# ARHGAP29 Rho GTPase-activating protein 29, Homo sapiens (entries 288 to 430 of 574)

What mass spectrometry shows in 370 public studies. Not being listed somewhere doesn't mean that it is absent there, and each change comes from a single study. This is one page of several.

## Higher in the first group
• palbociclib alone (enlarged) vs palbociclib plus Torin1 for 6 days [human RPE1 cells arrested in G1 with palbociclib]: 1.8× (n=3)
• enlarged cells vs contact-inhibited cells, both in palbociclib for 6 days [human RPE1 cells arrested in G1 with palbociclib]: 1.9× (n=3)
• abrocitinib 4 weeks vs before treatment, lesional skin [skin tape strips from adults with moderate-to-severe atopic dermatitis, abrocitinib arm]: 2.3× (n=11)
• MZ1-resistant vs parental [human SUM159 breast cancer cells]: 1.6× (n=4)
• hypoxia vs normoxia, both at pH 6.4 [human SW1222 colorectal cancer cells]: 2× (n=3)
• acidic pH 6.4 vs pH 7.4, both in hypoxia [human SW1222 colorectal cancer cells]: 2.3× (n=3)
• temozolomide for 21 days vs untreated [human U251 glioblastoma cells under continuous temozolomide treatment]: 1.6× (n=5)
• reconditioning with whole blood vs decellularized [tissue-engineered human veins]: 1.5× (n=15)

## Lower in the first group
• 6 Gy irradiation (48 h) vs untreated, in PBRM1 knockout cells [human 1BR3-hTERT immortalized fibroblasts]: 1.7× (n=2)
• 22Rv1 prostate cancer cells vs benign RWPE-1 cells, both in MEM [human 22Rv1 prostate cancer cells vs human RWPE-1 benign prostate epithelial cells]: 1.8× (n=3)
• dBET6-resistant vs parental [human A1847 ovarian cancer cells]: 3.9× (n=4)
• thalidomide-degrader-resistant vs parental [human A1847 ovarian cancer cells]: 7× (n=4)
• RTCB knockout vs non-targeting control, both pre-treated with interferon alpha [human A549 lung adenocarcinoma cells pre-treated with interferon alpha]: 1.7× (n=4)
• tubercidin vs DMSO, SARS-CoV-2 infected [human A549-ACE2 cells]: quantified only in SARS-CoV-2 DMSO (n=4)
• everolimus vs DMSO [CT5-3hTERT cancer-associated fibroblast spheroids]: 2× (n=3)
• omipalisib vs DMSO [CT5-3hTERT cancer-associated fibroblast spheroids]: 2.6× (n=3)
• covalent PIN1 inhibitor CL41 vs DMSO [cultured human cells]: 1.4× (n=2)
• covalent PIN1 inhibitor CL71 vs DMSO [cultured human cells]: 1.6× (n=2)
• Torin plus CK2 inhibitor vs Torin alone [cultured human cells (FamC set)]: 1.5× (n=4)
• Torin plus ATR inhibitor vs Torin alone [cultured human cells (FamC set)]: 1.4× (n=4)
• FBL knockdown vs scrambled control, 48 h [cultured human cells]: 1.7× (n=3)
• FBL knockdown vs scrambled control, 96 h [cultured human cells]: 2× (n=3)
• 14 days of differentiation (PBS) vs undifferentiated [human neural stem cells differentiated in culture for 14 days vs human neural stem cells in culture]: quantified only in undifferentiated (n=3)
• 30 days of differentiation vs undifferentiated stem cells [human neocortex-derived neuroepithelial stem cell cultures]: 8.3× (n=3)
• 60 days of differentiation vs undifferentiated stem cells [human neocortex-derived neuroepithelial stem cell cultures]: 11× (n=3)
• 90 days of differentiation vs undifferentiated stem cells [human neocortex-derived neuroepithelial stem cell cultures]: 1.8× (n=3)
• 120 days of differentiation vs undifferentiated stem cells [human neocortex-derived neuroepithelial stem cell cultures]: 5.1× (n=2)
• p53 signature vs FOXJ1-negative epithelium [laser-microdissected epithelial cells from human fallopian tube lesions and high-grade serous carcinoma]: 1.6× (n=5)
• indisulam (24 h) vs DMSO [human HCT116 cells]: 1.6× (n=6)
• CSC-enriched spheroids in serum-free 3D culture vs adherent parental cells in serum-containing medium [human HCT116 colorectal cancer cells]: 6.1× (n=3)
• miR-34a vs negative control siRNA [human HEK293T cells]: 1.3× (n=5)
• simvastatin (25 µM, 48 h) vs vehicle control [human HepG2 cells]: 4.8× (n=3, technical repeats)
• HCMV infection (72 h) vs mock, in wild-type cells [human HFF-1 foreskin fibroblasts]: 1.5× (n=4)
• HCMV infection (72 h) vs mock, in ZAP knockout cells [human HFF-1 foreskin fibroblasts]: 2× (n=4)
• elesclomol with CuCl2 vs vehicle (DMSO) [human HT-1080 fibrosarcoma cells]: 1.4× (n=3)
• RSL3 vs vehicle (DMSO) [human HT-1080 fibrosarcoma cells]: 1.7× (n=3)
• PHD2 and GSTP1 double knockout vs control [human HT29 colorectal cancer cells]: 2.3× (n=3)
• hydrogen peroxide (2 h, lysed 24 h later) vs untreated [proliferative early-passage human IMR90 lung fibroblasts]: 1.6× (n=3)
• day 7 of neuronal induction vs undifferentiated iPSCs [human iPSC-derived cells carrying doxycycline-inducible NGN2, cultured feeder-free]: quantified only in iPSC (n=3)
• day 14 of neuronal induction vs undifferentiated iPSCs [human iPSC-derived cells carrying doxycycline-inducible NGN2, cultured feeder-free]: quantified only in iPSC (n=3)
• iPSC 201B7 vs parental dermal fibroblasts [human induced pluripotent stem cells 201B7 vs human dermal fibroblasts HDF1388 in culture]: quantified only in Fibroblasts (n=3)
• passage 0 vs day 17 of differentiation [human induced pluripotent stem cells differentiated into keratinocytes in culture]: 3.6× (n=5)
• differentiation day 1 (24 h) vs proliferating myoblasts (day -1) [immortalized human KM155C25 skeletal muscle satellite cells]: 1.7× (n=3)
• differentiation day 2 (48 h) vs proliferating myoblasts (day -1) [immortalized human KM155C25 skeletal muscle satellite cells]: 1.8× (n=3)
• differentiation day 3 (72 h) vs proliferating myoblasts (day -1) [immortalized human KM155C25 skeletal muscle satellite cells]: 2.1× (n=3)
• differentiation day 4 (96 h) vs proliferating myoblasts (day -1) [immortalized human KM155C25 skeletal muscle satellite cells]: 2.4× (n=3)
• LNCaP prostate cancer cells vs benign RWPE-1 cells, both in MEM [human LNCaP prostate cancer cells vs human RWPE-1 benign prostate epithelial cells]: 1.6× (n=3)
• squamous cell carcinoma vs adenocarcinoma [early-stage non-small cell lung cancer tumours]: 1.4× (n=32)
• TGFb vs serum-free medium alone [human LX2 hepatic stellate cells]: 1.8× (n=3)
• TGF-β1 vs untreated [human LX-2 hepatic stellate cell line lysates]: 1.8× (n=6)
• TGF-β1 vs untreated [conditioned medium of human LX-2 hepatic stellate cell line]: 1.7× (n=4)
• actinomycin D (18 h) vs untreated [human MDA-MB-231 breast cancer cells]: 1.7× (n=5)
• radioresistant vs parental (radiosensitive) [human MDA-MB-231 triple-negative breast cancer cells]: 1.5× (n=3)
• IGF1 supplementation vs none, day 3 of differentiation [primary human myotubes differentiated in culture from skeletal muscle myoblasts in serum-free medium]: 5.2× (n=4)
• ALKAL2 with lorlatinib vs ALKAL2 alone, 24 h [human NB1 neuroblastoma cells]: 1.4× (n=2)
• 5 uM brequinar (24 h) vs DMSO [human PaTu-8902 pancreatic cancer cells]: 1.4× (n=3)
• 5 uM brequinar (24 h) vs DMSO [human PaTu-8988T pancreatic cancer cells]: 1.4× (n=3)
• long-term zinc treatment vs untreated [human PC-3 prostate cancer cells]: 2.9× (n=3)
• compound T (48 h) vs DMSO [human PC3 cells]: 2× (n=3)
• vemurafenib-resistant vs vemurafenib-sensitive parental cells [human RKO colon carcinoma cells]: 1.9× (n=7)
• differentiation for 10 days vs undifferentiated, wild type [human SH-SY5Y neuroblastoma cells]: 3× (n=3)
• GPX1 shRNA knockdown vs non-targeting control shRNA [human T-5H-FC#1 myxoid liposarcoma model cells transduced with lentiviral shRNA, grown as adherent monolayer cultures]: 1.8× (n=3)
• 1 µM L41 (72 h) vs untreated [human U251 glioblastoma cells]: 1.6× (n=3)
• 10 µM L41 (72 h) vs untreated [human U251 glioblastoma cells]: 2.8× (n=3)
• DYRK1A knockdown (doxycycline 72 h) vs same cells without doxycycline [human U251 glioblastoma cells carrying doxycycline-inducible shRNA]: 1.5× (n=3)
• CPSF6 knockdown vs non-silencing control, both at 37 °C [human U-2 OS osteosarcoma cells]: quantified only in control 37 °C (n=4)
• CPSF6 knockdown vs non-silencing control, both at 39 °C [human U-2 OS osteosarcoma cells]: quantified only in control 39 °C (n=4)
• laminar shear stress vs static [human umbilical vein endothelial cells (HUVEC) cultured under flow or static conditions]: 1.7× (n=4)
• laminar vs oscillatory shear stress [human umbilical vein endothelial cells (HUVEC) cultured under flow or static conditions]: 1.8× (n=4)
• 1 nM R1881 for 28 h vs DMSO [human VCaP prostate cancer cells after 2 days in hormone-deprived medium]: 1.6× (n=3)

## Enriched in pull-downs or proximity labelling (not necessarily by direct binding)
• TurboID-HMGB2 pull-down vs nuclear-localized TurboID control [streptavidin pull-downs of biotinylated proteins from human A375 melanoma cells expressing TurboID-HMGB2 vs streptavidin pull-downs of biotinylated proteins from human A375 melanoma cells expressing nuclear-localized TurboID]: 2.2× (n=3)
• wild-type KRAS PhastID pull-down vs no-bait control [PhastID proximity-labeling streptavidin pull-downs from human A549 cells]: 20× (n=3)
• KRAS G12C PhastID pull-down vs no-bait control [PhastID proximity-labeling streptavidin pull-downs from human A549 cells]: 27× (n=3)
• KRAS G12D PhastID pull-down vs no-bait control [PhastID proximity-labeling streptavidin pull-downs from human A549 cells]: 26× (n=3)
• KRAS G12V PhastID pull-down vs no-bait control [PhastID proximity-labeling streptavidin pull-downs from human A549 cells]: 23× (n=3)
• anti-SND1 pull-down vs IgG, uninfected cells [co-immunoprecipitations from human A549-ACE2 cells]: 4× (n=2)
• anti-SND1 pull-down vs IgG, SARS-CoV-2 infected cells [co-immunoprecipitations from human A549-ACE2 cells]: 4.4× (n=2)
• TOM20-miniTurbo BioID vs CPT1A-miniTurbo BioID control [streptavidin pull-downs of biotinylated proteins from human HCT116 cells expressing endogenous miniTurbo fusions]: 2.9× (n=2)
• TRMT112-BirA* pull-down vs BirA* alone [BioID streptavidin pull-downs from human HEK293T cells]: quantified only in TRMT112 WT (n=5)
• OPTN-BirA* pull-down vs BirA* alone [streptavidin pull-downs from human hTERT RPE-1 cells after biotin labelling]: 2.2× (n=2)
• OPTN E50K-BirA* pull-down vs BirA* alone [streptavidin pull-downs from human hTERT RPE-1 cells after biotin labelling]: 2.4× (n=2)
• BirA-YAP pull-down vs BirA empty [streptavidin BioID pull-downs from human LX-2 hepatic stellate cells]: 3.8× (n=3)
• BirA-TAZ pull-down vs BirA empty [streptavidin BioID pull-downs from human LX-2 hepatic stellate cells]: 15× (n=3)
• Flag-UBL3 pull-down vs Flag-UBL3 C113/114A mutant pull-down [anti-FLAG pull-downs from human MDA-MB-231 cells]: 5.3× (n=3)
• TYK2-TurboID vs TurboID-GFP-NES, no IFN-α2 [streptavidin pull-downs of biotinylated proteins from human MRC-5/hTERT lung fibroblasts expressing TurboID fusions]: 5.3× (n=3)
• TYK2-TurboID vs TurboID-GFP-NES, both with IFN-α2 for 20 min [streptavidin pull-downs of biotinylated proteins from human MRC-5/hTERT lung fibroblasts expressing TurboID fusions]: 6.8× (n=3)
• anti-BOLL pull-down vs IgG control pull-down [immunoprecipitates from oocyte-like cells differentiated from human H9 embryonic stem cells with BMP4 and BOLL overexpression]: 3.6× (n=2)
• V5-CT45 pull-down vs V5 alone [anti-V5 pull-downs from human OVCAR5 ovarian cancer cells]: quantified only in OVCAR5 V5-CT45 (n=3)

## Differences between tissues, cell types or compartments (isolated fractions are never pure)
• blood outgrowth endothelial cells vs umbilical vein endothelial cells, both untreated [Homo sapiens]: 2× higher (n=3)
• cultured fibroblasts vs cultured keratinocytes [Homo sapiens]: 20× lower (n=5)
• fibroblasts vs iPSCs [Homo sapiens]: 7.1× higher (n=3)
• foreskin fibroblasts vs H9 embryonic stem cells [Homo sapiens]: 2.9× higher (n=3)
• foreskin fibroblasts vs HS980 embryonic stem cells [Homo sapiens]: 2× higher (n=3)
• HCT116 vs HCT15 cells, both with BSA vehicle [Homo sapiens]: 8.4× higher (n=6)
• HepG2 cells vs PH5CH hepatocytes [Homo sapiens]: 6.7× lower (n=3)
• HLE cells vs PH5CH hepatocytes [Homo sapiens]: 2.3× higher (n=3)
• HT-29 cells vs iPSCs [Homo sapiens]: 8.8× higher (n=3)
• HUVECs vs iPSCs [Homo sapiens]: quantified only in HUVEC (n=3)
• KURAMOCHI vs OVSAHO cells [Homo sapiens]: 3.6× higher (n=6)
• KURAMOCHI vs CAOV3 cells [Homo sapiens]: 4.7× higher (n=6)
• MoVes vs small EVs [extracellular vesicles from human MDA-MB-231 breast cancer cells]: 1.6× higher (n=3)
• fibroblast-like synoviocytes vs mesenchymal stromal cells [Homo sapiens]: 3.6× lower (n=5)

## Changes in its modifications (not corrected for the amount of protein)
• S1019 phosphorylation (Q52LW3): hypoxia and glucose deprivation vs normoxia and glucose-replete [human 5637 bladder cancer cells]: 3.5× higher (n=3)
• S1019 phosphorylation (Q52LW3): 10% serum (10 min) vs untreated [human cardiac myocytes (HCM) in culture]: 1.7× higher (n=4)
• S1019 phosphorylation (Q52LW3): Salmonella infection (30 min) vs uninfected [human HCT116 cells]: 2× higher (n=3)
• S1019 phosphorylation (Q52LW3): Salmonella infection for 2 h vs 30 min [human HCT116 cells]: 1.7× lower (n=3)
• S1019 phosphorylation (Q52LW3): 10% serum (10 min) vs untreated [human HepG2 cells]: 100× higher (n=4)
• S1019 phosphorylation (Q52LW3): 10% serum (10 min) vs untreated [human ML-1 cells]: 2× higher (n=4)
• S1019 phosphorylation (Q52LW3): okadaic acid vs untreated [human retinal pigment epithelial cells]: 1.7× higher (n=3)
• S1019 phosphorylation (Q52LW3): DYRK1A(WT)-SFB overexpression vs parental [human RPE-1 retinal pigment epithelial cells]: 1.6× lower (n=4)
• S1029 phosphorylation (Q52LW3): hypoxia and glucose deprivation vs normoxia and glucose-replete [human 5637 bladder cancer cells]: 1.8× lower (n=3)
• S1029 phosphorylation (Q52LW3): MRTX1257 (72 h) vs DMSO [human NCI-H358 lung cancer cells]: 1.6× higher (n=4)
• S1029 phosphorylation (Q52LW3): cisplatin for 24 h vs untreated, V5 control cells [human OVCAR5 ovarian cancer cells]: 2.5× lower (n=4)
• S1029 phosphorylation (Q52LW3): cisplatin for 24 h vs untreated, V5-CT45 cells [human OVCAR5 ovarian cancer cells]: 2.1× lower (n=4)
• S1029 phosphorylation (Q52LW3): USP7 inhibitor (2 h) vs untreated [human retinal pigment epithelial cells]: 1.5× lower (n=3)
• S1029 phosphorylation (Q52LW3): okadaic acid vs untreated [human retinal pigment epithelial cells]: 1.7× lower (n=3)
• S1029 phosphorylation (Q52LW3): DYRK1B-SFB overexpression (doxycycline, 36 h) vs DYRK1B control line [human RPE1 epithelial cells]: 1.3× lower (n=2)
• S1029 phosphorylation (Q52LW3): DYRK1A(WT)-SFB overexpression vs parental [human RPE-1 retinal pigment epithelial cells]: 1.9× lower (n=4)
• S1029 phosphorylation (Q52LW3): kinase-dead DYRK1A(K188R)-SFB vs wild-type DYRK1A-SFB overexpression [human RPE-1 retinal pigment epithelial cells]: 1.5× higher (n=4)
• S1029 phosphorylation (Q52LW3): 4 days vs 0 min of differentiation [human pluripotent stem cells differentiating into cerebral organoids]: 1.8× higher (n=4)
• S1029 phosphorylation (Q52LW3): 10 µM L41 (72 h) vs untreated [human U251 glioblastoma cells]: 2.7× lower (n=4)
• S1089 phosphorylation (Q52LW3): 10% serum (10 min) vs untreated [human cardiac myocytes (HCM) in culture]: 2.5× lower (n=4)
• S1089 phosphorylation (Q52LW3): okadaic acid vs untreated [human retinal pigment epithelial cells]: 2.4× higher (n=3)
• S1110 phosphorylation (Q52LW3): 10% serum (10 min) vs untreated [human cardiac myocytes (HCM) in culture]: 6.3× lower (n=4)
• S1110 phosphorylation (Q52LW3): 10% serum (10 min) vs untreated [human ML-1 cells]: 14× lower (n=4)
• S1114 phosphorylation (Q52LW3): 10% serum (10 min) vs untreated [human BT-474 cells]: 3.1× lower (n=4)
• S1114 phosphorylation (Q52LW3): cisplatin for 24 h vs untreated, V5 control cells [human OVCAR5 ovarian cancer cells]: 2.5× lower (n=4)
• S1134 phosphorylation (Q52LW3): 10% serum (10 min) vs untreated [human ML-1 cells]: 4.7× lower (n=4)
• S1143 phosphorylation (Q52LW3): okadaic acid vs untreated [human retinal pigment epithelial cells]: 1.6× lower (n=3)
• S1144 phosphorylation (Q52LW3): RICTOR shRNA vs scrambled shRNA, both not irradiated [human ACHN kidney cancer cells with RICTOR shRNA vs human ACHN kidney cancer cells with scrambled shRNA]: 2.7× lower (n=4)
• S1144 phosphorylation (Q52LW3): RICTOR shRNA vs scrambled shRNA, both after ionizing irradiation [human ACHN kidney cancer cells with RICTOR shRNA vs human ACHN kidney cancer cells with scrambled shRNA]: 4.7× lower (n=4)
• S1144 phosphorylation (Q52LW3): 10% serum (10 min) vs untreated [human cardiac myocytes (HCM) in culture]: 2.5× lower (n=4)
• S1144 phosphorylation (Q52LW3): 10% serum (10 min) vs untreated [human DLD-1 cells]: 7.1× higher (n=4)
• S1144 phosphorylation (Q52LW3): Salmonella infection (30 min) vs uninfected [human HCT116 cells]: 1.9× lower (n=3)
• S1144 phosphorylation (Q52LW3): Salmonella infection (2 h) vs uninfected [human HCT116 cells]: 1.8× lower (n=3)
• S1144 phosphorylation (Q52LW3): 10% serum (10 min) vs untreated [human ML-1 cells]: 2.5× higher (n=4)
• S1144 phosphorylation (Q52LW3): DYRK1A(WT)-SFB overexpression vs parental [human RPE-1 retinal pigment epithelial cells]: 2.2× lower (n=4)
• S1144 phosphorylation (Q52LW3): kinase-dead DYRK1A(K188R)-SFB vs wild-type DYRK1A-SFB overexpression [human RPE-1 retinal pigment epithelial cells]: 1.8× higher (n=4)
• S1144 phosphorylation (Q52LW3): hypoxia and glucose deprivation vs normoxia and glucose-replete [human T24 bladder cancer cells]: 2.9× lower (n=3)
• S1144 phosphorylation (Q52LW3): 10 µM ALGERNON (72 h) vs untreated [human U251 glioblastoma cells]: 1.9× higher (n=4)
• S1175 phosphorylation (Q52LW3): 10% serum (10 min) vs untreated [human ML-1 cells]: 5.5× lower (n=4)
• S1185 phosphorylation (Q52LW3): CT45 siRNA vs control siRNA, untreated [human 59M ovarian cancer cells]: 2.4× lower (n=4)
• S1185 phosphorylation (Q52LW3): CT45 siRNA vs control siRNA, carboplatin [human 59M ovarian cancer cells]: 2.7× lower (n=4)